# Mus musculus Acsl4 (Long-chain-fatty-acid--CoA ligase 4) (entries 1 to 200 of 400)

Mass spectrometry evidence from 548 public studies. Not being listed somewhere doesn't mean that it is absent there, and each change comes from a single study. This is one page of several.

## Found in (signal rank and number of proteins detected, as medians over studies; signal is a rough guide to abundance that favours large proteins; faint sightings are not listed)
- NSC-34 cells — rank 230 of 6300 (1 study)
- N9 microglia — rank 310 of 6300 (1 study)
- pulmonary artery smooth muscle cells — rank 250 of 2200 (1 study)
- KPK cells — rank 320 of 3700 (1 study)
- type II pneumocytes — rank 220 of 1600 (1 study)
- lymph node T cells — rank 480 of 7000 (1 study)
- ML-1 cells — rank 490 of 7000 (1 study)
- tendon — rank 300 of 2300 (1 study)
- RAW264.7 cells (Mus musculus with Streptococcus suis) — rank 360 of 2800 (1 study)
- lung fibroblasts — rank 570 of 7100 (1 study)
- mini-oocytes — rank 550 of 6000 (1 study)
- pancreatic cancer cells — rank 620 of 7100 (1 study)
- Th17 cells — rank 500 of 4600 (2 studies, 330 to 670)
- KP-1 cells — rank 450 of 3600 (1 study)
- J774A.1 cells — rank 580 of 5900 (1 study)
- Th2 cells — rank 650 of 7200 (2 studies, 410 to 880)
- fetal liver HSPCs — rank 480 of 3800 (1 study)
- Neuro-2a cells — rank 570 of 5200 (4 studies, 400 to 670)
- cytotoxic T cells — rank 700 of 6600 (5 studies, 480 to 710)
- IMG microglial cells — rank 800 of 7700 (2 studies, 760 to 840)
- lung adenocarcinoma cells — rank 680 of 5500 (1 study)
- preosteoclasts — rank 700 of 5600 (1 study)
- Y1 cells — rank 550 of 3400 (1 study)
- alveolar type 2 cells — rank 600 of 3700 (1 study)
- iKras PDAC cells — rank 740 of 5100 (1 study)
- bone marrow-derived dendritic cells (Mus musculus with Murine coronavirus) — rank 520 of 2600 (1 study)
- T-cell blasts — rank 680 of 4100 (1 study)
- immortalized bone marrow-derived macrophages — rank 720 of 4400 (5 studies, 710 to 1200)
- primary neurons — rank 1100 of 9200 (1 study)
- reprogrammed hepatocytes — rank 690 of 3800 (1 study)
- mast cells — rank 910 of 6600 (1 study)
- BMA3.1A7 cells — rank 840 of 5500 (1 study)
- cultured hippocampal neurons — rank 760 of 4400 (1 study)
- RAW264.7 cells — rank 800 of 4900 (5 studies, 130 to 1300)
- macrophages — rank 850 of 5500 (2 studies, 850 to 860)
- ovary — rank 950 of 5900 (1 study)
- cortical neurons — rank 930 of 4900 (7 studies, 650 to 2700)
- MIN6 cells — rank 1200 of 8300 (1 study)
- kidney medullary cells — rank 880 of 4200 (1 study)
- AML12 cells — rank 870 of 4100 (3 studies, 430 to 1300)
- bone marrow-derived macrophages — rank 900 of 4300 (12 studies, middle half 620 to 1400)
- B16-F10 cells — rank 1200 of 7400 (1 study)
- γδT17 cells — rank 1100 of 6100 (1 study)
- MutuDC cells — rank 1200 of 6400 (1 study)
- BV-2 cells — rank 1100 of 6000 (5 studies, 800 to 1500)
- LLC cells — rank 1100 of 5500 (1 study)
- dorsal root ganglion — rank 1300 of 7900 (3 studies, 890 to 2300)
- hepatoma cells — rank 1400 of 8600 (1 study)
- Hoxb8-derived macrophages — rank 1100 of 5100 (2 studies, 880 to 1200)
- LM3 cells — rank 1100 of 5800 (1 study)
- CD8+ T cells — rank 1200 of 6500 (15 studies, middle half 900 to 2200)
- C2C12 myotubes — rank 930 of 3800 (3 studies, 570 to 1500)
- pericytes — rank 1100 of 5000 (1 study)
- Ba/F3 cells — rank 1100 of 4900 (3 studies, 1000 to 1400)
- hippocampal neurons — rank 1400 of 7300 (2 studies, 620 to 2200)
- liver sinusoidal endothelial cells — rank 1300 of 6500 (1 study)
- cortical neurons (Mus musculus with West Nile virus) — rank 1100 of 4800 (1 study)
- natural killer cells — rank 1100 of 4600 (2 studies, 1000 to 1200)
- immortalized macrophages — rank 970 of 3400 (2 studies, 640 to 1300)
- CD4+ T cells — rank 1400 of 7100 (7 studies, 1200 to 4000)
- oocytes — rank 1000 of 3600 (4 studies, 860 to 2400)
- C2C12 cells — rank 1300 of 6100 (2 studies)
- MH22a cells — rank 1400 of 6300 (1 study)
- T cells — rank 1400 of 6100 (3 studies, 1000 to 2300)
- lymph node fibroblastic reticular cells — rank 940 of 2800 (1 study)
- activated splenocytes — rank 1300 of 5000 (1 study)
- full-grown oocytes — rank 1000 of 3200 (2 studies, 680 to 1400)
- dentate gyrus — rank 1200 of 4700 (1 study)
- hepatocytes — rank 1300 of 4900 (4 studies, 790 to 1900)
- NCU10K cells — rank 1100 of 3600 (1 study)
- primary myoblasts — rank 1300 of 5000 (2 studies, 680 to 1900)
- small cell lung cancer cells — rank 1400 of 5700 (1 study)
- lung tumor-derived cells — rank 790 of 1800 (1 study)
- bone marrow-derived dendritic cells — rank 1000 of 2900 (2 studies, 560 to 1500)
- subcutaneous adipose tissue — rank 1800 of 8700 (1 study)
- pancreatic cancer organoids — rank 1400 of 5100 (1 study)
- blood myeloid cells — rank 1500 of 6000 (1 study)
- visceral adipose tissue — rank 1900 of 8700 (1 study)
- activated B cells — rank 1800 of 7800 (2 studies, 1300 to 2200)
- activated T cells — rank 970 of 2300 (1 study)
- granulosa cells — rank 1200 of 3200 (1 study)
- MPC3 cells — rank 1000 of 2500 (1 study)
- cancer-associated fibroblasts — rank 1500 of 5500 (1 study)
- reticulocytes — rank 1000 of 2500 (1 study)
- spinal cord macrophages — rank 1900 of 8400 (1 study)
- 8-cell embryo — rank 1000 of 2400 (3 studies, 930 to 1500)
- lung — rank 1600 of 5700 (19 studies, middle half 1100 to 2000)
- glomeruli — rank 2100 of 9700 (1 study)
- quadriceps muscle — rank 1400 of 4200 (2 studies, 750 to 2100)
- retinal progenitor cells — rank 1500 of 4700 (1 study)
- cultured microglia — rank 1900 of 7000 (1 study)
- alveolar macrophages — rank 1400 of 4000 (1 study)
- gastruloids — rank 1600 of 5000 (1 study)
- gonadal white adipocytes — rank 2000 of 7600 (1 study)
- cortico-hippocampal neurons — rank 1400 of 3800 (1 study)
- sperm — rank 1500 of 4200 (3 studies, 1400 to 1600)
- activated CD4+ T cells — rank 1600 of 4600 (2 studies, 1200 to 2000)
- 4-cell embryo — rank 1000 of 2000 (3 studies, 950 to 1800)
- osteoclasts — rank 1400 of 3400 (1 study)
- tenocytes — rank 1800 of 6200 (1 study)
- colon epithelial cells — rank 1800 of 5800 (4 studies, 1100 to 4200)
- muscle satellite cells — rank 1200 of 2700 (1 study)
- Hepa 1-6 cells — rank 1900 of 6100 (2 studies, 1600 to 2200)
- podocytes — rank 1800 of 5500 (2 studies, 970 to 2600)
- fibroblasts — rank 2000 of 6400 (2 studies, 1200 to 2700)
- 2-cell embryo — rank 1200 of 2200 (1 study)
- kidney glomerulus — rank 2300 of 8800 (1 study)
- MEF cells — rank 1800 of 5100 (1 study)
- cerebral cortex — rank 2000 of 6500 (10 studies, middle half 1600 to 2500)
- lung tumor — rank 1700 of 5000 (2 studies, 1200 to 2300)
- mixed forebrain culture — rank 1400 of 3300 (1 study)
- MII oocytes — rank 1800 of 5200 (3 studies, 1000 to 1900)
- late 2-cell embryo — rank 1800 of 5200 (2 studies, 1600 to 2000)
- muscle stem cells — rank 2100 of 6900 (1 study)
- 1-cell embryo — rank 1300 of 2500 (1 study)
- B16 cells — rank 1900 of 5600 (1 study)
- GT1-7 cells — rank 1600 of 3700 (1 study)
- striatum — rank 2200 of 7200 (4 studies, 1300 to 3400)
- RIL-175 cells — rank 1100 of 1900 (1 study)
- hematopoietic progenitor cells — rank 2100 of 6600 (1 study)
- late 1-cell embryo — rank 1900 of 5200 (2 studies, 1800 to 2000)
- TtT/GF cells — rank 1200 of 2000 (1 study)
- mIMCD-3 cells — rank 1900 of 5100 (2 studies, 1800 to 2000)
- thalamus — rank 2500 of 8800 (1 study)
- liver — rank 1900 of 5200 (71 studies, middle half 1600 to 2300)
- B cells — rank 2200 of 6800 (2 studies, 910 to 3500)
- morula — rank 1300 of 2400 (4 studies, 830 to 2100)
- liver endothelial cells — rank 1700 of 4100 (1 study)
- gastrocnemius muscle — rank 1700 of 3800 (4 studies, 1300 to 2100)
- pre-B cells — rank 1500 of 3100 (1 study)
- embryo — rank 2000 of 5400 (2 studies, 1700 to 2300)
- thymus — rank 2400 of 7800 (3 studies, 2400 to 2800)
- bone marrow — rank 2200 of 6200 (3 studies, 1600 to 4000)
- intestinal organoids — rank 2000 of 5300 (2 studies, 1800 to 2200)
- nucleus accumbens — rank 2000 of 5400 (1 study)
- epididymal white adipose tissue — rank 2100 of 5500 (4 studies, 1900 to 2800)
- lineage-negative bone marrow cells — rank 1800 of 4000 (1 study)
- aorta — rank 2000 of 4800 (1 study)
- bEnd.3 cells — rank 2100 of 5300 (2 studies, 1800 to 2300)
- bone marrow pro/pre-B cells — rank 1800 of 4200 (1 study)
- muscle — rank 1700 of 3500 (2 studies, 1600 to 1800)
- liver-recruited macrophages — rank 2000 of 4600 (1 study)
- back skin dermis — rank 1200 of 1900 (1 study)
- AML cells — rank 2200 of 5600 (1 study)
- brown adipose tissue — rank 2200 of 6000 (5 studies, 1500 to 2800)
- prostate — rank 1600 of 3100 (2 studies, 1300 to 1900)
- ear dermis — rank 1300 of 2000 (1 study)
- peritoneal macrophages — rank 2400 of 6800 (1 study)
- mammary tumor cells — rank 1500 of 2800 (2 studies, 1200 to 1900)
- oocytes and preimplantation embryos — rank 1500 of 2600 (1 study)
- embryonic fibroblasts — rank 2200 of 5500 (23 studies, middle half 1500 to 2600)
- splenic red pulp macrophages — rank 2400 of 6400 (1 study)
- prefrontal cortex — rank 2200 of 5600 (4 studies, 1100 to 2700)
- neural stem cells — rank 2300 of 6000 (2 studies, 640 to 3900)
- cortex — rank 2200 of 5400 (2 studies, 1600 to 2700)
- cortical astrocytes — rank 2400 of 6500 (1 study)
- kidney (Mus musculus with Mouse kidney parvovirus) — rank 1400 of 2100 (1 study)
- microglia — rank 2300 of 6000 (9 studies, middle half 1500 to 3200)
- glomerular endothelial cells — rank 1900 of 4000 (1 study)
- blood progenitor cells — rank 2700 of 8300 (1 study)
- NIH-3T3 cells — rank 2200 of 5300 (6 studies, 1600 to 2400)
- pancreatic islets — rank 2600 of 7200 (4 studies, 1900 to 3300)
- cortical thymic epithelial cells — rank 1700 of 2900 (1 study)
- pluripotent stem cells — rank 2600 of 7000 (1 study)
- frontal cortex — rank 2300 of 5400 (2 studies, 2200 to 2300)
- Hoxb8 progenitor cells — rank 2100 of 4800 (1 study)
- Pfa1 embryonic fibroblasts — rank 1600 of 2800 (1 study)
- embryo head — rank 2700 of 7400 (1 study)
- corpus callosum — rank 2200 of 5100 (2 studies, 1900 to 2600)
- nucleus pulposus — rank 2100 of 4300 (1 study)
- colon — rank 2800 of 8200 (4 studies, 1400 to 3700)
- spinal cord neural stem cells — rank 2300 of 5400 (1 study)
- bone marrow-derived macrophages (Mus musculus with Mycobacterium avium) — rank 1500 of 2100 (1 study)
- embryonic stem cells — rank 2300 of 5000 (22 studies, middle half 2000 to 3000)
- primary hepatocytes — rank 2300 of 4900 (2 studies, 1700 to 2800)
- brain endothelial cells — rank 2400 of 5500 (3 studies, 2200 to 3900)
- spleen — rank 2700 of 7000 (10 studies, middle half 2400 to 3200)
- anterior presomitic mesoderm — rank 2800 of 7500 (1 study)
- blastocyst — rank 2400 of 5100 (2 studies, 2100 to 2600)
- somites — rank 2900 of 7500 (1 study)
- CGR8 cells — rank 2600 of 6000 (1 study)
- skin — rank 2500 of 5400 (2 studies, 990 to 4000)
- blood basophils — rank 2100 of 3700 (1 study)
- colon (Mus musculus with Citrobacter rodentium) — rank 2300 of 4700 (1 study)
- brain — rank 2600 of 6000 (27 studies, middle half 2200 to 3100)
- hippocampus — rank 2500 of 5300 (23 studies, middle half 2000 to 2800)
- gastric epithelial cells — rank 2300 of 4400 (1 study)
- intestinal epithelial cells — rank 2900 of 7300 (1 study)
- posterior presomitic mesoderm — rank 2900 of 7400 (1 study)
- subcutaneous white adipose tissue — rank 2800 of 6900 (2 studies, 2500 to 3200)
- retina — rank 2900 of 7300 (1 study)
- kidney — rank 2600 of 5800 (18 studies, middle half 2200 to 3200)
- bone marrow neutrophils — rank 2200 of 4000 (3 studies, 2000 to 2300)
- hippocampal CA pyramidal cell layer — rank 2200 of 3800 (1 study)
- naive CD8+ T cells — rank 2400 of 4700 (2 studies, 1700 to 3200)
- soleus muscle — rank 2500 of 5100 (2 studies, 2400 to 2600)
- lung neutrophils — rank 2300 of 4000 (2 studies, 2000 to 2600)
- spleen B cells — rank 2800 of 5900 (2 studies, 2600 to 3000)
- adipose tissue — rank 2900 of 6500 (1 study)
- Hoxb8-derived neutrophils — rank 2300 of 3900 (1 study)